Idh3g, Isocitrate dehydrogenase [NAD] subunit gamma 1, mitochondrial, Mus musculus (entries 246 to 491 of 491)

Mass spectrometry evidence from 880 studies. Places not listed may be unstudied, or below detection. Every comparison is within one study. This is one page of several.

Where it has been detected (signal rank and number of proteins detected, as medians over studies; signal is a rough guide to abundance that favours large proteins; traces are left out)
Hoxb8-derived neutrophils; rank 1100 of 3900 (1 study)
calvarial osteoblasts; rank 1300 of 4800 (1 study)
splenic red pulp macrophages; rank 1500 of 6400 (1 study)
T-cell blasts; rank 1200 of 4100 (1 study)
CT26 cells; rank 850 of 2100 (1 study)
back skin; rank 1100 of 3600 (1 study)
ileum; rank 740 of 1600 (3 studies, 720 to 1100)
KP-1 cells; rank 1100 of 3600 (1 study)
embryonic stem cells; rank 1300 of 4900 (26 studies, middle half 1100 to 1500)
3T3-L1 adipocytes; rank 1000 of 3000 (1 study)
bone marrow-derived macrophages (Mus musculus with Mycobacterium avium); rank 890 of 2100 (1 study)
cornea; rank 660 of 1100 (1 study)
natural killer cells; rank 1300 of 4600 (2 studies, 790 to 1900)
lung fibroblasts; rank 1700 of 7100 (1 study)
ileum (Mus musculus with Schistosoma mansoni); rank 650 of 1100 (1 study)
bone marrow-derived macrophages; rank 1400 of 5100 (11 studies, middle half 1000 to 1700)
liver; rank 1400 of 4800 (88 studies, middle half 1100 to 1700)
hippocampal slice culture; rank 850 of 1800 (1 study)
trachea; rank 740 of 1300 (1 study)
AML12 cells; rank 1300 of 4100 (3 studies, 980 to 1400)
preosteoclasts; rank 1600 of 5600 (1 study)
induced regulatory T cells; rank 1300 of 3800 (1 study)
bone marrow monocytes; rank 1300 of 4100 (1 study)
KPK cells; rank 1300 of 3700 (1 study)
macrophages; rank 1600 of 5500 (2 studies, 1300 to 1800)
dorsal root ganglion macrophages; rank 910 of 1900 (1 study)
liver sinusoidal endothelial cells; rank 1700 of 6500 (1 study)
nucleus pulposus; rank 1400 of 4300 (1 study)
blood basophils; rank 1400 of 3700 (1 study)
alveolar type 2 cells; rank 1400 of 3700 (1 study)
sperm; rank 1500 of 4200 (3 studies, 1100 to 3100)
cochlea; rank 830 of 1300 (1 study)
podocytes; rank 1700 of 5500 (2 studies, 950 to 2500)
Th2 cells; rank 2000 of 7200 (2 studies, 1700 to 2300)
Pfa1 embryonic fibroblasts; rank 1200 of 2800 (1 study)
embryo; rank 1700 of 5400 (2 studies, 1600 to 1900)
NIH-3T3 cells; rank 1600 of 4600 (8 studies, middle half 1200 to 1800)
lineage-negative bone marrow cells; rank 1500 of 4000 (1 study)
CGR8 cells; rank 1800 of 6000 (1 study)
pre-B cells; rank 1300 of 3000 (2 studies, 950 to 1600)
pancreatic epithelial cells; rank 1800 of 5400 (1 study)
pancreatic cancer cells; rank 2000 of 7100 (1 study)
pulmonary artery smooth muscle cells; rank 1200 of 2200 (1 study)
blood myeloid cells; rank 1900 of 6000 (1 study)
mast cells; rank 2000 of 6600 (1 study)
skin fibroblasts; rank 1800 of 5400 (1 study)
embryo head; rank 2100 of 7400 (1 study)
alveolar macrophages; rank 1600 of 4000 (1 study)
granulosa cells; rank 1400 of 3200 (1 study)
LLC cells; rank 1900 of 5500 (1 study)
splenic CD4+ T cells; rank 1000 of 1700 (1 study)
liver endothelial cells; rank 1600 of 4100 (1 study)
bone marrow-derived dendritic cells (Mus musculus with Murine coronavirus); rank 1300 of 2600 (1 study)
MH22a cells; rank 2100 of 6300 (1 study)
reticulocytes; rank 1200 of 1900 (1 study)
lung tumor-derived cells; rank 1200 of 2000 (1 study)
RIL-175 cells; rank 1200 of 1900 (1 study)
MPC3 cells; rank 1300 of 2500 (1 study)
prostate; rank 1500 of 3100 (2 studies, 980 to 2000)
testis; rank 2000 of 5500 (8 studies, middle half 1600 to 2400)
activated T cells; rank 1300 of 2300 (1 study)
B16 cells; rank 2100 of 5600 (1 study)
muscle satellite cells; rank 1400 of 2700 (1 study)
head; rank 2200 of 5800 (1 study)
MutuDC cells; rank 2300 of 6400 (1 study)
cardiac endothelial cells; rank 1400 of 2100 (1 study)
lung neutrophils; rank 1900 of 4000 (2 studies, 1300 to 2500)
ML-1 cells; rank 2500 of 7000 (1 study)
RAW264.7 cells (Mus musculus with Streptococcus suis); rank 1600 of 2800 (1 study)
neocortex; rank 2200 of 5100 (1 study)
round spermatids; rank 2400 of 6100 (2 studies, 2300 to 2500)
peritoneal exudate cells; rank 2100 of 4700 (1 study)
forepaw; rank 1900 of 3500 (1 study)
abscess interface (Mus musculus with Staphylococcus aureus); rank 1500 of 2200 (1 study)
lens; rank 1800 of 3100 (2 studies, 1600 to 2000)
bone marrow neutrophils; rank 2100 of 4000 (3 studies, 1800 to 2400)
Th17 cells; rank 2300 of 4600 (2 studies, 1200 to 3400)
hippocampal graft (Homo sapiens with Mus musculus); rank 3200 of 7600 (1 study)
inhibitory forebrain neurons; rank 2400 of 3800 (1 study)
peritoneal mast cells; rank 3000 of 4700 (1 study)

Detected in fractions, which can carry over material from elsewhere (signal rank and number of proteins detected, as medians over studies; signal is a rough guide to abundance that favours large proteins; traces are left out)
brown adipocytes, mitochondria; rank 51 of 3200 (1 study)
prefrontal cortex, synaptic membranes; rank 91 of 3100 (1 study)
brown adipose tissue, mitochondria; rank 55 of 1100 (7 studies, 41 to 96)
striatum, synaptic mitochondria; rank 60 of 1000 (1 study)
cerebellum, synaptic membranes; rank 110 of 3000 (1 study)
heart left ventricle, soluble fraction; rank 130 of 3800 (1 study)
skeletal muscle, mitochondria; rank 54 of 680 (2 studies, 30 to 77)
hippocampus, synaptic membranes; rank 110 of 2900 (1 study)
heart, decellularized extracellular matrix; rank 120 of 2600 (1 study)
synaptosomes; rank 110 of 2300 (2 studies, 91 to 140)
brain, mitochondria; rank 120 of 2400 (3 studies, 110 to 160)
hippocampus, P2 membrane fraction; rank 140 of 2900 (1 study)
heart, membranes; rank 160 of 3800 (2 studies, 140 to 180)
hippocampus, synaptosomes; rank 180 of 3900 (6 studies, 88 to 780)
skeletal muscle, soluble fraction; rank 160 of 3100 (1 study)
retina, membranes; rank 160 of 2600 (2 studies, 150 to 160)
cerebral cortex, synaptosomes; rank 260 of 6400 (2 studies, 190 to 330)
gastrocnemius muscle, soluble fraction; rank 220 of 4300 (1 study)
kidney tubular epithelial cells, mitochondria; rank 130 of 1400 (1 study)
heart, mitochondria; rank 110 of 990 (14 studies, middle half 77 to 190)
bone marrow, membranes; rank 360 of 8500 (1 study)
cerebral cortex, synaptoneurosomes; rank 300 of 5500 (2 studies, 260 to 350)
striatum, synaptic membranes; rank 230 of 2700 (2 studies, 130 to 320)
mesothelial cells, membranes; rank 350 of 6000 (1 study)
hippocampus, FACS-sorted mossy fiber synaptosomes; rank 220 of 2400 (1 study)
brain, membranes; rank 280 of 3700 (4 studies, 180 to 450)
kidney, extracted fraction; rank 220 of 2300 (1 study)
inferior colliculus, synaptosome-enriched P2 fraction; rank 330 of 4700 (1 study)
striatum, synaptosomes; rank 430 of 7800 (1 study)
retina photoreceptor segments, photoreceptor segments; rank 270 of 3000 (1 study)
brain, synaptoneurosomes; rank 330 of 4300 (1 study)
brain, synaptic vesicles; rank 290 of 3100 (1 study)
skeletal muscle, myofibrillar fraction; rank 170 of 1100 (1 study)
cerebellar neurons, axons; rank 180 of 1100 (1 study)
small intestinal epithelial cells, membranes; rank 420 of 6400 (1 study)
kidney, mitochondria; rank 190 of 1100 (2 studies, 170 to 200)
cortical neuron soma, soma; rank 440 of 5800 (1 study)
striatum, crude synaptosomes; rank 170 of 830 (1 study)
brain, synaptosomes; rank 280 of 1800 (1 study)
skeletal muscle, integral membranes; rank 220 of 1100 (1 study)
embryonic fibroblasts, membranes; rank 410 of 3700 (1 study)
striatum synaptosomes, synaptosomes; rank 350 of 2500 (1 study)
hippocampus, soluble fraction; rank 280 of 1500 (1 study)
hepatic stellate cells, membranes; rank 450 of 3900 (1 study)
cerebral cortex, synaptic membranes; rank 270 of 1100 (1 study)
GT1-7 cells, mitochondria; rank 470 of 3400 (1 study)
hippocampus, cytosol; rank 720 of 7800 (1 study)
hippocampus, autophagic vesicles; rank 350 of 1800 (1 study)
brain and spinal cord, myelin; rank 540 of 4400 (1 study)
brain, myelin; rank 330 of 1600 (1 study)
cerebral cortex, cytosol; rank 780 of 8200 (1 study)
forebrain, integral membranes; rank 380 of 1900 (1 study)
skeletal muscle, insoluble fraction; rank 370 of 1800 (1 study)
GT1-7 cells, light organelle pellet; rank 540 of 3500 (1 study)
primary myoblasts, cytoplasm; rank 560 of 3800 (1 study)
cortical neuron neurites, neurites; rank 630 of 4500 (1 study)
heart, integral membranes; rank 320 of 1100 (1 study)
brain microvessels, microvascular fragments; rank 950 of 9100 (1 study)
kidney, nuclear extract; rank 870 of 7200 (1 study)
liver, mitochondria; rank 470 of 1900 (4 studies, 330 to 570)
skeletal muscle, cytosol; rank 420 of 1500 (1 study)
liver, extracellular matrix; rank 670 of 2800 (1 study)
frontal cortex, synaptosomes; rank 710 of 3000 (1 study)
liver, cytoplasm; rank 1100 of 6600 (1 study)
C2C12 cells, cytoplasm; rank 1200 of 6900 (1 study)
gonadal white adipocytes, culture medium; rank 1200 of 6900 (1 study)
embryonic stem cells, cytosol; rank 920 of 3300 (1 study)
liver, membranes; rank 1000 of 3500 (1 study)
lung, nuclear extract; rank 1500 of 7400 (1 study)
pluripotent stem cells, chromatin; rank 1600 of 5600 (1 study)
liver, nuclear extract; rank 1900 of 6500 (1 study)

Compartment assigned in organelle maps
mitochondrion; cortical neurons, kidney, liver, tibialis anterior muscle, E14TG2a cells, RAW264.7 cells

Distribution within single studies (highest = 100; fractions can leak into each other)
brown adipose tissue mitochondria 100, heart mitochondria 55, kidney mitochondria 12, liver mitochondria 4
blastocyst 100, morula 72, 8-cell embryo 41, germinal vesicle oocytes 39, down to 1-cell embryo 32
left ventricle 100, right ventricle 92, left atrium 47, right atrium 39
kidney 100, lung 12, spleen 5, thymus 2
BV-2 cells 100, microglia 38, cultured microglia 35
brain 100, kidney 89, liver 37
heart 100, skeletal muscle 51, brain 43, kidney 19, down to liver 2
dorsal spinal cord 100, sciatic nerve 33, dorsal root ganglion 32, paw skin 19
retina 100, cone photoreceptors 65, rod photoreceptors 23
fractions of 4T1 cells: blebbisomes 100, 2800 g pellet 37, motile vesicles 22, large extracellular vesicles 11, down to small extracellular vesicles 2

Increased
angiotensin II infusion vs saline, in aorta segments of adult male Ldlr-/- mice: 1.6× (n=48)
blastocyst vs full-grown oocyte, in blastocysts from C57BL/6J female x PWK/PhJ male mice, cultured in vitro from 8-cell embryos vs full-grown oocytes of C57BL/6J female mice: 1.6× (n=2)
Candida albicans infection (5 days) vs PBS injection, in flow-sorted bone marrow neutrophils of adult mice: 2.1× (n=3)
4 weeks vs 1 week of age, in brain of C57BL/6J mice: 3.5× (n=9)
12 weeks high-fat diet vs chow diet, in wild type, in brown adipose tissue of mice: 1.7× (n=4)
CD3/CD28 activation for 48 h vs non-stimulated, empty vector, in primary CD4+ T cells from mice transduced with an empty vector: 1.5× (n=4)
DSS colitis day 80 vs healthy, in decellularized extracellular matrix of colon from mice: 1.9× (n=5)
CYLD-deficient vs wild-type, day 3 of reprogramming, in mouse embryonic fibroblasts and early iPSC colonies during reprogramming with Yamanaka factors: 1.5× (n=3)
Lonp1 siRNA knockdown (48 h) vs non-targeting siRNA, in immortalized mouse embryonic fibroblasts: 1.6× (n=3)
Clpp knockout plus Lonp1 knockdown vs control, in immortalized mouse embryonic fibroblasts: 1.6× (n=3)
COX10 knockout vs wild type, in gastrocnemius muscle of adult male mice: 1.7× (n=3)
Ssbp1 knockout vs control, in ultrapure mitochondria isolated from hearts of 17-week-old mice: 1.7× (n=5)
Ant1 knockout vs wild type, in hearts of C57BL/6J mice: 1.6× (n=3)
4 weeks vs 1 week of age, in kidney of C57BL/6J mice: 3.2× (n=10)
IMT vs vehicle, both on a chow diet, in liver tissue of adult male C57BL/6N mice on a chow diet: 1.6× (n=3)
liver-specific Lonp1 knockout vs wild type, in liver of mice: 2.9× (n=3)
cold (5 °C) vs thermoneutral (30 °C), 3 weeks, in liver of male C57BL/6J mice: 1.5× (n=8)
long-acting glucagon analogue vs vehicle, wild type on high-fat diet, in liver of mice: 1.9× (n=4)
osmotic stress (sucrose 450 mosm/L, 24 h) vs control medium, both Bpgm knockdown, in mouse embryonic fibroblast (MEF) cells: 1.5× (n=5)
Ndufs4 knockout vs non-targeting control, in allograft tumors of mouse melanoma cells grown in C57BL/6 mice: 1.5× (n=4)
4F mini-oocytes (day 21) vs in vivo fully grown oocytes, in oocyte-like cells (mini-oocytes) induced in culture from mouse embryonic stem cells vs fully grown oocytes collected from ovaries of mice: 2.1× (n=3)
8F mini-oocytes (day 21) vs in vivo fully grown oocytes, in oocyte-like cells (mini-oocytes) induced in culture from mouse embryonic stem cells vs fully grown oocytes collected from ovaries of mice: 1.7× (n=3)
cold (5 °C) vs thermoneutral (30 °C), 3 weeks, in subcutaneous white adipose tissue of male C57BL/6J mice: 5.4× (n=5)
5% protein vs 20% protein diet, both high-carbohydrate, wild type, in white adipose tissue of mice: 3.1× (n=4)

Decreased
Lactobacillus reuteri lysate vs untreated, day 8 of differentiation, in 3T3-L1 adipocytes differentiated in culture: 1.8× (n=4)
trametinib plus nintedanib (3 days) vs untreated, in secreted proteins in concentrated culture supernatant of mouse 9091 pancreatic cancer cells: 2.7× (n=3)
activated vs naive, in primary B cells from mouse lymph nodes: 1.5× (n=3)
Compound 27 Elovl1 inhibitor (5 days) vs vehicle, in cytoplasmic fraction of bone marrow cells from INR leukemic mice co-cultured with bone marrow endothelial cells: 1.8× (n=3)
wild-type C. rodentium-attached cells (6 dpi) vs uninfected, in EpCAM+ colonic epithelial cells sorted from distal colon of C57BL/6 mice: 1.7× (n=3)
CRM12 C. rodentium-attached cells (6 dpi) vs uninfected, in EpCAM+ colonic epithelial cells sorted from distal colon of C57BL/6 mice: 1.5× (n=3)
Usp30 knockout vs wild type, IL-2 maintained, in in vitro activated cytotoxic T lymphocytes from mouse, maintained in IL-2: 3.1× (n=4)
Usp30 knockout vs wild type, both restimulated with anti-CD3 for 4.5 h, in in vitro activated cytotoxic T lymphocytes from mouse, maintained in IL-2: 3.3× (n=4)
Usp30 knockout vs wild type, both restimulated with anti-CD3 for 4.5 h plus cycloheximide, in in vitro activated cytotoxic T lymphocytes from mouse, maintained in IL-2: 3.5× (n=4)
8 weeks high-fat diet vs 8 weeks regular chow, in epididymal visceral white adipose tissue of mice: 2.1× (n=5)
4 weeks high-fat diet then 4 weeks chow vs 8 weeks regular chow, in epididymal visceral white adipose tissue of mice: 2.4× (n=5)
Bud23 knockout (Mck-Cre) vs Cre-negative littermate control, in hearts of 26-day-old Bud23 fl/fl mice: 1.7× (n=3)
heterozygous Chchd10 mutant knock-in vs wild type, in heart tissue of mice: 1.6× (n=4)
wild-type Citrobacter rodentium infection vs uninfected, in intestinal epithelial cells isolated from the colon of mice: 1.4× (n=2)
unilateral ureteral obstruction vs sham operation, in kidney of adult mice: 3.2× (n=5)
IL-4 vs untreated, in cultured primary mouse mast cells: 1.8× (n=4)
IgE and IL-4 vs untreated, in cultured primary mouse mast cells: 1.6× (n=4)
E17 vs E15.5, in polysome fraction from neocortex of CD-1 mice: 1.8× (n=3)
valinomycin vs vehicle, in mouse NIH-3T3 fibroblasts: 3.2× (n=3)
Pkp2 conditional knockout vs control, in right ventricle of mice: 1.7× (n=5)
homozygous R349P desmin knock-in vs wild type, type I fibers, in laser-microdissected type I fibers of soleus and tibialis anterior muscle from mice: 2.5× (n=3)
glutamatergic neuron-specific Fbxo7 knockout vs wild type, in synaptic membrane fraction from striatum of mice: 1.6× (n=3)
smooth muscle-specific LRP1 knockout vs wild type, in superior mesenteric artery of 14-week-old mice: 1.5× (n=4)

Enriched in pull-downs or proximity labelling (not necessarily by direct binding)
Twinkle-APEX2 vs empty vector, in APEX2 proximity-labelling streptavidin pull-downs from mouse C2C12 myoblasts: 2.4× (n=3)
Twinkle-K320E-APEX2 vs empty vector, in APEX2 proximity-labelling streptavidin pull-downs from mouse C2C12 myoblasts: 2.9× (n=3)
Myc-BirA*-TRIM9 deltaRING pull-down vs Myc-BirA* alone, in streptavidin pull-downs of biotinylated proteins from cultured mouse embryonic cortical neurons: 2.8× (n=2)
photocatalyst CAT-S labeling vs no-catalyst control, in streptavidin pull-downs of mitochondrial proximity-labeled proteins from dissociated kidney cells of healthy C57BL/6 mice: 3.8× (n=3)
BMAL1 pull-down vs IgG, nucleolar fraction at ZT8, in pull-downs from nucleolar fractions of livers of wild-type mice vs pull-downs from pooled nucleoplasmic and nucleolar fractions of livers of wild-type mice: 2× (n=4)
SSBP1 antibody vs PABPC1 antibody, in antibody-guided proximity-labeling pull-downs from mouse RAW264.7 macrophage cells: 3.1× (n=3)

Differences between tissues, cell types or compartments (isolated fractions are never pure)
big EVs vs small EVs, in Mus musculus 4T1 cells: quantified only in big EVs (n=3)
MoVes vs small EVs, in extracellular vesicles from mouse 4T1 breast cancer cells: 11× higher (n=3)
MoVes vs large EVs, in extracellular vesicles from mouse 4T1 breast cancer cells: 1.7× higher (n=3)
MDVs vs parental mitochondria, PINK1 wild-type, in Mus musculus brain: 5.5× lower (n=3)
MDVs vs parental mitochondria, PINK1 knockout, in Mus musculus brain: 3.4× lower (n=3)
brain capillary fraction vs whole brain lysate, in Mus musculus: 1.6× lower (n=4)
isolated brain endothelial cells vs full brain tissue, in Mus musculus: 2.1× lower (n=4)
GFP-positive interneurons vs GFP-negative cells, both from sham mice, in Mus musculus: 1.6× lower (n=6)
GFP-positive interneurons vs GFP-negative cells, both sham, in Mus musculus: 3× lower (n=6)
dorsal spinal cord vs dorsal root ganglia, in Mus musculus: 3.2× higher (n=6)
heart vs brown adipose tissue, in Mus musculus mitochondria: 1.7× lower (n=5)
heart vs skeletal muscle mitochondria, fed, in Mus musculus mitochondria: 2.1× lower (n=5)
heart vs skeletal muscle, in Mus musculus: 1.4× higher (n=4)
kidney vs liver, in Mus musculus mitochondria: 3.2× higher (n=5)
kidney vs liver, ZT4, in Mus musculus nuclear extract: 3.4× higher (n=3)
kidney vs liver, ZT7, in Mus musculus nuclear extract: 3.7× higher (n=3)
kidney vs liver, ZT10, in Mus musculus nuclear extract: 4.2× higher (n=3)
left atrium vs left ventricle, in heart tissue of mice: 2× lower (n=3)
liver vs heart, in Mus musculus mitochondria: 13× lower (n=5)
lobule layer 8 vs lobule layer 1, in hepatocytes sorted by CD73 and E-cadherin from mouse liver: 1.8× lower (n=5)
liver vs brain, in Mus musculus: 2× lower (n=2)
liver vs brain, in Mus musculus: 2.7× lower (n=2)
lung vs kidney, in Mus musculus: 8.5× lower (n=3)
lung vs liver, ZT7, in Mus musculus nuclear extract: 1.7× higher (n=3)
outer nuclear layer vs photoreceptor segments, in control mice, in Mus musculus: 5.3× lower (n=6)
right atrium vs right ventricle, in heart tissue of mice: 2.4× lower (n=3)
type IIb vs type I fibers, in myosin-heavy-chain-immunolabeled, laser-microdissected skeletal muscle fibers from soleus and tibialis anterior of wild-type mice: 1.8× higher (n=15)
type IIx vs type I fibers, in myosin-heavy-chain-immunolabeled, laser-microdissected skeletal muscle fibers from soleus and tibialis anterior of wild-type mice: 1.6× higher (n=13)
epithelial cell-enriched fraction vs whole jejunum tissue, in Mus musculus: 1.6× higher (n=9)
thymus vs spleen, in Mus musculus: 2.9× lower (n=3)

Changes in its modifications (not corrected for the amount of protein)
S188 phosphorylation (P70404): chronic insulin vs untreated, both insulin-stimulated, in mouse 3T3-L1 adipocytes differentiated in culture: 2.3× lower (n=4)